# Danio rerio psmd6 – 26S proteasome non-ATPase regulatory subunit 6 [Q7ZWE5]

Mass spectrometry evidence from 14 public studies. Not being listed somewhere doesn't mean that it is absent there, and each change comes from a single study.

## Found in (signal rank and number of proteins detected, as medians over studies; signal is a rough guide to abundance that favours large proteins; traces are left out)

* PAC2 cells; #370 of 6400 (1 study)
* sperm; #420 of 4700 (1 study)
* gut; #160 of 480 (1 study)
* larva; #550 of 3700 (2 studies, 500 to 590)
* larval trunk; #820 of 5700 (1 study)
* atrium; #800 of 5300 (1 study)
* gastrointestinal tract; #490 of 1700 (1 study)
* embryo; #280 of 480 (1 study)
* endothelial cells; #590 of 2000 (1 study)
* liver; #1000 of 5200 (1 study)
* ventricle; #1000 of 5000 (1 study)
* testis; #620 of 1100 (1 study)
* eye; #1600 of 2700 (1 study)

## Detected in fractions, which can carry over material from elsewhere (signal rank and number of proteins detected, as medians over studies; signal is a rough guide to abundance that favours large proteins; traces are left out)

* lens, cortex; #460 of 1600 (1 study)
* lens, nucleus; #450 of 1500 (1 study)